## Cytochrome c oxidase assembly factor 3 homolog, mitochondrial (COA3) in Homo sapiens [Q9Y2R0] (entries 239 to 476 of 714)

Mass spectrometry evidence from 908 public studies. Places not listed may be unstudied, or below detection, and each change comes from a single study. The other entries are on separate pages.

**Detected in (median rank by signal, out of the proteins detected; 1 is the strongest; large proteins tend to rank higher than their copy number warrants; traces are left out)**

- bladder cancer cell lines: rank 1900 of 4900 (1 study)
- RPTEC/TERT1 cells: rank 1800 of 4000 (1 study)
- HEK293T cells: rank 2100 of 5700 (34 studies, middle half 1500 to 2600)
- Caco-2 cells: rank 2000 of 4900 (4 studies, 1300 to 2100)
- kidney organoids: rank 1700 of 3800 (2 studies, 1200 to 2200)
- liver spheroids: rank 2200 of 5900 (1 study)
- pancreatic islets: rank 2100 of 5800 (2 studies, 1200 to 3100)
- SF188 cells: rank 1500 of 2800 (1 study)
- Hs 578T cells: rank 2100 of 5800 (1 study)
- SK-OV-3 cells: rank 2000 of 4800 (3 studies, 1900 to 2800)
- LS180 cells: rank 2900 of 11000 (1 study)
- BxPC-3 cells: rank 1700 of 3400 (2 studies)
- low-grade serous ovarian carcinoma cell lines: rank 2100 of 5500 (1 study)
- A549-ACE2 cells: rank 2200 of 5700 (3 studies, 930 to 2800)
- intracellular in epithelial cells (Pseudomonas aeruginosa with Homo sapiens): rank 1900 of 4200 (1 study)
- bronchial epithelial cells (Homo sapiens with Severe acute respiratory syndrome coronavirus 2): rank 2100 of 5400 (1 study)
- small airway: rank 1500 of 2600 (1 study)
- LNCaP AI cells: rank 2400 of 6700 (1 study)
- hepatocyte-like cells: rank 1600 of 3300 (1 study)
- UM-UC-3 cells: rank 2100 of 5200 (1 study)
- hippocampus: rank 1900 of 4200 (3 studies, 1400 to 2800)
- Purkinje cells: rank 1700 of 3400 (1 study)
- kidney tubular epithelial cells: rank 2800 of 9200 (1 study)
- middle temporal gyrus: rank 1700 of 3200 (1 study)
- coronary artery endothelial cells: rank 2000 of 4800 (2 studies, 1300 to 2700)
- SUM159PT cells: rank 2300 of 6400 (2 studies, 960 to 3700)
- NB1 cells: rank 2700 of 8300 (2 studies, 2100 to 3300)
- granulosa cells: rank 2000 of 4600 (3 studies, 1500 to 2600)
- thyroid gland: rank 1600 of 2800 (2 studies, 880 to 2300)
- A549-ACE2 cells (Homo sapiens with Severe acute respiratory syndrome coronavirus 2): rank 2200 of 5700 (3 studies, 1000 to 3400)
- HT-29 cells: rank 2500 of 7100 (6 studies, 900 to 3700)
- trophectoderm-like cells: rank 2700 of 8600 (1 study)
- teratoma: rank 1700 of 3400 (1 study)
- pericytes (Homo sapiens with Human immunodeficiency virus 1 with Severe acute respiratory syndrome coronavirus 2): rank 2400 of 6500 (1 study)
- A375 cells: rank 2300 of 6100 (11 studies, middle half 2100 to 2900)
- MDA-MB-231 cells: rank 2200 of 5700 (19 studies, middle half 1900 to 2600)
- Ramos cells: rank 2400 of 6700 (2 studies, 1100 to 3800)
- HUVEC: rank 2600 of 7500 (4 studies, 2100 to 3100)
- alveolar type 2 epithelial cells: rank 1500 of 2600 (1 study)
- H460 cells: rank 2100 of 4800 (2 studies, 1600 to 2600)
- H4 neuroglioma cells: rank 1800 of 3500 (1 study)
- pelvis bone marrow: rank 2200 of 5500 (1 study)
- LPS141 cells: rank 2500 of 6600 (1 study)
- breast tumor: rank 2000 of 4400 (4 studies, 1100 to 2400)
- dorsolateral prefrontal cortex: rank 1600 of 2800 (1 study)
- H441 cells: rank 2600 of 7600 (3 studies, 1300 to 2700)
- colon mucosa: rank 2000 of 4200 (3 studies, 1600 to 2200)
- GAMG cells: rank 2500 of 7000 (2 studies, 2000 to 3100)
- RKO cells: rank 2400 of 6500 (6 studies, 2000 to 3900)
- ChiPS4 cells: rank 1900 of 3900 (1 study)
- MM.1S cells: rank 2300 of 5600 (6 studies, 1400 to 5400)
- Caco-2 cells (Homo sapiens with Severe acute respiratory syndrome coronavirus 2): rank 2200 of 5100 (4 studies, 2000 to 3000)
- A1847 cells: rank 2000 of 4400 (1 study)
- MV4-11 cells: rank 2400 of 6300 (6 studies, 1500 to 3400)
- honeycomb cyst airway: rank 1800 of 3500 (1 study)
- skin-derived mast cells: rank 2000 of 4100 (1 study)
- SW620 cells: rank 2500 of 6800 (3 studies, 1300 to 4500)
- hippocampal graft (Homo sapiens with Mus musculus): rank 2700 of 7600 (1 study)
- high-grade glioma: rank 2100 of 4600 (1 study)
- pancreatic duct-like organoids: rank 2200 of 5200 (2 studies, 1800 to 2600)
- ABC-1 cells: rank 1800 of 3300 (1 study)
- PC-3 cells: rank 2600 of 7200 (6 studies, 1700 to 5500)
- MOLT-4 cells: rank 2400 of 6100 (1 study)
- MDA-MB-415 cells: rank 2000 of 4000 (1 study)
- lung: rank 2700 of 7300 (4 studies, 2100 to 2900)
- HFF-1 cells: rank 2300 of 5400 (3 studies, 1800 to 2700)
- K562 cells: rank 2600 of 6900 (12 studies, middle half 2400 to 3000)
- HCT-15 cells: rank 2400 of 5900 (2 studies, 2200 to 2600)
- Hep3B2.1-7 cells: rank 2600 of 6600 (1 study)
- tumor pericytes: rank 2400 of 5600 (1 study)
- T cells: rank 2300 of 5100 (3 studies, 2000 to 2600)
- ileum: rank 1900 of 3500 (1 study)
- induced pluripotent stem cells: rank 2800 of 7800 (12 studies, middle half 2000 to 3600)
- brown adipocytes: rank 1800 of 3100 (1 study)
- synovial membrane: rank 2700 of 7000 (1 study)
- microglia: rank 2700 of 7200 (1 study)
- HaCaT cells: rank 2500 of 5800 (5 studies, 1300 to 3500)
- BE(2)-C cells: rank 2400 of 5400 (2 studies, 1900 to 2800)
- OE19 cells: rank 1800 of 3200 (1 study)
- SGBS preadipocytes: rank 1700 of 2600 (1 study)
- urothelial tumor cells: rank 2000 of 3700 (1 study)
- RPE1 cells: rank 2300 of 5100 (2 studies, 2000 to 2600)
- patient-derived tumoroids: rank 2600 of 6600 (1 study)
- colon submucosa/wall: rank 1800 of 3000 (1 study)
- mesangial cells: rank 2700 of 6800 (1 study)
- RCC4 cells: rank 2600 of 6300 (1 study)
- iPSC-derived cardiac cells: rank 2700 of 6800 (1 study)
- VCaP cells: rank 2600 of 6300 (2 studies, 2000 to 3200)
- BT-20 cells: rank 2600 of 6000 (2 studies, 1400 to 3700)
- keratinocytes: rank 2100 of 4200 (5 studies, 1100 to 3100)
- NCI-H2030 cells: rank 2500 of 5600 (2 studies, 2400 to 2600)
- IMR-32 cells: rank 1900 of 3200 (1 study)
- H4 cells: rank 2400 of 5100 (1 study)
- MelJuSo cells: rank 2400 of 5000 (2 studies, 2000 to 2700)
- HT-1080 cells: rank 3000 of 8200 (3 studies, 750 to 3200)
- bone marrow mesenchymal stromal cells: rank 2300 of 4800 (2 studies, 1800 to 2800)
- HFF-1 cells (Homo sapiens with Human betaherpesvirus 5): rank 2400 of 5100 (1 study)
- SH-SY5Y cells: rank 3000 of 8000 (10 studies, middle half 2800 to 3500)
- OECM-1 cells: rank 2700 of 6700 (1 study)
- skin fibroblasts: rank 2200 of 4400 (5 studies, 1500 to 2600)
- U2OS cells: rank 2700 of 6400 (13 studies, middle half 1700 to 3200)
- HepAD38 cells: rank 2200 of 4400 (1 study)
- WaGa cells (Homo sapiens with Merkel cell polyomavirus): rank 2100 of 4000 (1 study)
- HPAC cells: rank 2700 of 6100 (1 study)
- NCI-H1650 cells: rank 2000 of 3300 (1 study)
- SNU-C5 cells (Homo sapiens with Escherichia coli): rank 3300 of 9100 (1 study)
- brainstem organoids: rank 1900 of 3000 (1 study)
- SNU-387 cells: rank 2700 of 6300 (2 studies, 2200 to 3200)
- Capan-2 cells: rank 2400 of 4900 (1 study)
- SaOS-2 cells: rank 2500 of 5400 (2 studies, 1300 to 3700)
- stratum corneum: rank 2000 of 3500 (1 study)
- HL-60 cells: rank 2600 of 5500 (2 studies, 2100 to 3000)
- iPSC-derived astrocytes: rank 2700 of 6000 (2 studies, 1700 to 3600)
- bronchial epithelial cells: rank 2300 of 4600 (2 studies, 2100 to 2600)
- HK-2 cells (Homo sapiens with Severe acute respiratory syndrome coronavirus 2): rank 2300 of 4300 (1 study)
- synovial fibroblasts: rank 2700 of 6000 (1 study)
- umbilical vein endothelial cells: rank 2600 of 5600 (2 studies, 2000 to 3200)
- OVSAHO cells: rank 2500 of 5000 (1 study)
- HPNE cells: rank 2500 of 4900 (1 study)
- KGN cells: rank 2400 of 4600 (2 studies, 2100 to 2700)
- OCI cells: rank 1900 of 2900 (1 study)
- astrocytes: rank 2400 of 4800 (2 studies, 1600 to 3300)
- astrocytes (Homo sapiens with Human immunodeficiency virus 1 with Severe acute respiratory syndrome coronavirus 2): rank 2600 of 5600 (1 study)
- Hs 766T cells: rank 1800 of 2700 (1 study)
- iris: rank 1900 of 2800 (1 study)
- Kasumi-1 cells: rank 2500 of 5200 (2 studies, 1900 to 3200)
- AML blasts: rank 2500 of 5000 (1 study)
- Ewing sarcoma xenograft tumors (Homo sapiens with Mus musculus): rank 2600 of 5600 (1 study)
- iPSC-derived neuronal cells: rank 3100 of 7600 (1 study)
- monocytes: rank 2100 of 3400 (1 study)
- craniopharyngioma: rank 2100 of 3600 (1 study)
- iPSC-derived myoblasts: rank 2700 of 5700 (1 study)
- proximal tubular epithelial cells: rank 2800 of 6400 (1 study)
- stem cell-derived cerebral organoids: rank 2700 of 5600 (1 study)
- HK-2 cells: rank 2400 of 4600 (2 studies, 2400 to 2500)
- SNU-C5 cells: rank 3200 of 8000 (1 study)
- SNU-423 cells: rank 2900 of 6600 (1 study)
- melanoma: rank 2800 of 6100 (2 studies, 1700 to 3900)
- HMy2.C1R cells: rank 3200 of 7700 (1 study)
- SK-HEP-1 cells: rank 2200 of 3600 (1 study)
- peripheral blood mononuclear cells: rank 2900 of 6300 (2 studies, 2700 to 3000)
- HAP1 cells: rank 3000 of 7100 (9 studies, middle half 2600 to 3500)
- cholangiocytes: rank 3100 of 7500 (1 study)
- pancreatic cancer cells: rank 2900 of 6300 (3 studies, 2200 to 2900)
- dermal fibroblasts: rank 2800 of 5800 (5 studies, 1900 to 3000)
- BeWo b30 cells: rank 2300 of 4000 (1 study)
- intestinal epithelial cell monolayers: rank 2700 of 5500 (1 study)
- SK-N-BE(2)-C cells: rank 2500 of 4700 (1 study)
- cardiac microtissue: rank 2100 of 3300 (1 study)
- Calu-3 cells (Homo sapiens with Severe acute respiratory syndrome coronavirus 2): rank 3100 of 7400 (3 studies, 2100 to 3900)
- SU.86.86 cells: rank 3200 of 7900 (1 study)
- LUHMES cells: rank 2500 of 4700 (2 studies, 2100 to 2900)
- Jurkat cells: rank 3100 of 7000 (8 studies, middle half 2800 to 4000)
- neuroblastoma cells: rank 2300 of 3800 (1 study)
- H9 embryonic stem cells: rank 2500 of 4600 (1 study)
- Panc-1 cells: rank 3000 of 6600 (5 studies, 2200 to 4500)
- D283 Med cells: rank 3600 of 9600 (1 study)
- astrocytes (Homo sapiens with Severe acute respiratory syndrome coronavirus 2): rank 2800 of 5600 (1 study)
- Expi293F cells: rank 2200 of 3400 (1 study)
- OMM2.3 cells: rank 2100 of 3300 (1 study)
- JeKo-1 cells: rank 2800 of 5500 (1 study)
- sperm: rank 3100 of 6800 (2 studies, 3000 to 3200)
- CaOV3 cells: rank 2600 of 5000 (1 study)
- blastocyst: rank 2800 of 5800 (1 study)
- urinary bladder: rank 2500 of 4600 (1 study)
- 1BR3-hTERT cells: rank 3200 of 7400 (1 study)
- bronchial epithelial cells (Homo sapiens with Severe acute respiratory syndrome-related coronavirus): rank 2800 of 5400 (1 study)
- IGROV1 cells: rank 2700 of 5200 (1 study)
- Caki-2 cells: rank 2200 of 3300 (1 study)
- Ewing sarcoma cells: rank 3200 of 7300 (1 study)
- ARPE-19 cells: rank 3400 of 8300 (1 study)
- U1 cells (Homo sapiens with Human immunodeficiency virus 1): rank 3100 of 6400 (1 study)
- A-498 cells: rank 3300 of 7400 (1 study)
- MD55A3 cells: rank 3300 of 7700 (1 study)
- SK-N-BE(2) cells: rank 3100 of 6600 (2 studies, 2700 to 3500)
- N/TERT keratinocytes: rank 2600 of 4700 (1 study)
- luminal progenitor cells: rank 2900 of 5800 (1 study)
- MIA PaCa-2 cells: rank 2900 of 5600 (6 studies, 2600 to 3900)
- DU145 cells: rank 3000 of 6200 (2 studies, 2700 to 3400)
- peripheral blood leukemia cells: rank 2900 of 5600 (3 studies, 1900 to 2900)
- A549 cells (Homo sapiens with Human adenovirus C serotype 5): rank 2900 of 5600 (1 study)
- osteoblasts: rank 3300 of 7100 (1 study)
- RERF-LC-KJ cells: rank 2200 of 3300 (1 study)
- DKFZ-BT66 cells: rank 2900 of 5700 (1 study)
- bone marrow mesenchymal stem cells: rank 3300 of 7100 (1 study)
- T2 cells: rank 2700 of 4700 (1 study)
- dermal microvascular endothelial cells: rank 3200 of 6700 (2 studies, 2500 to 3900)
- pericytes: rank 3200 of 6500 (1 study)
- HaCaT cells (Homo sapiens with Human alphaherpesvirus 1): rank 3000 of 5800 (1 study)
- nasal epithelium ALI culture: rank 2600 of 4300 (1 study)
- MDA-MB-468 cells: rank 3700 of 8800 (2 studies, 3600 to 3900)
- bone marrow stromal stem cells: rank 2400 of 3700 (1 study)
- lung tumor: rank 2400 of 3500 (3 studies, 980 to 2400)
- A549-hACE2 cells: rank 3300 of 6700 (1 study)
- nasal epithelium ALI culture (Homo sapiens with Severe acute respiratory syndrome coronavirus 2): rank 2600 of 4300 (1 study)
- urothelial tumoroids: rank 2500 of 3800 (1 study)
- tumor: rank 3200 of 6200 (1 study)
- pluripotent stem cell-derived neurons: rank 2600 of 4100 (1 study)
- DLD-1 cells: rank 3800 of 8900 (3 studies, 2000 to 4000)
- MRC-5 cells (Homo sapiens with Simian adenovirus Y25 with Severe acute respiratory syndrome coronavirus 2): rank 3100 of 5900 (1 study)
- liver metastasis: rank 3400 of 7000 (1 study)
- OVCAR-8 cells: rank 3200 of 6300 (2 studies, 2300 to 4100)
- SeAx cells: rank 2400 of 3500 (1 study)
- osteosarcoma cells: rank 3400 of 7100 (1 study)
- bone marrow plasma cells: rank 2800 of 4900 (2 studies, 1900 to 3800)
- A549 cells (Homo sapiens with Simian adenovirus Y25 with Severe acute respiratory syndrome coronavirus 2): rank 3200 of 6400 (1 study)
- T24 cells: rank 3600 of 7700 (2 studies, 3300 to 3800)
- iPSC-derived neurons: rank 3300 of 6600 (3 studies, 2900 to 4100)
- premotor cortex: rank 2500 of 3700 (1 study)
- A673 cells: rank 3200 of 6300 (1 study)
- SK-N-BE(2) cells (Homo sapiens with Human alphaherpesvirus 3): rank 3000 of 5600 (1 study)
- giant cell tumor of bone cells: rank 3400 of 7000 (1 study)
- T-ALL cells: rank 3500 of 7500 (1 study)
- AC16 cells (Homo sapiens with Severe acute respiratory syndrome coronavirus 2): rank 2700 of 4400 (1 study)
- brainstem: rank 2600 of 4000 (1 study)
- BT-549 cells: rank 3500 of 7200 (2 studies, 2300 to 4800)
- GP2d cells: rank 3200 of 6200 (1 study)
- HCT116 cells: rank 3400 of 6700 (17 studies, middle half 2300 to 3700)
- A549-hACE2 cells (Homo sapiens with Severe acute respiratory syndrome coronavirus 2): rank 3400 of 6700 (1 study)
- breast: rank 3400 of 6600 (2 studies)
- fibroblasts (Homo sapiens with Human betaherpesvirus 5): rank 3500 of 6900 (1 study)
- MRC-5 cells: rank 3200 of 5900 (1 study)
- KURAMOCHI cells: rank 3000 of 5100 (1 study)
- hTERT RPE-1 cells: rank 3700 of 7800 (2 studies, 3600 to 3700)
- cultured adipocytes: rank 3200 of 6000 (1 study)
- NCI-H292 cells: rank 3300 of 6000 (1 study)
- acute myeloid leukemia cells: rank 2800 of 4300 (1 study)
- cortical organoids: rank 3100 of 5500 (2 studies, 2700 to 3600)
- MOLM-13 cells: rank 3700 of 7600 (2 studies, 3600 to 3800)
- BJ-5ta cells: rank 3400 of 6400 (1 study)
- fibroblasts: rank 3600 of 7000 (4 studies, 1700 to 4600)
- U-937 cells: rank 3300 of 6100 (4 studies, 1800 to 3800)
- HFFF-TERT fibroblasts (Homo sapiens with Human betaherpesvirus 5): rank 3800 of 7800 (1 study)
- PLB-985 cells: rank 3300 of 5900 (1 study)
- OKF6/TERT1 cells: rank 2800 of 4100 (1 study)
- LS1034 cells: rank 3800 of 7900 (1 study)
- testis: rank 3300 of 5700 (1 study)
- iPSC-derived midbrain progenitor cells: rank 3500 of 6700 (1 study)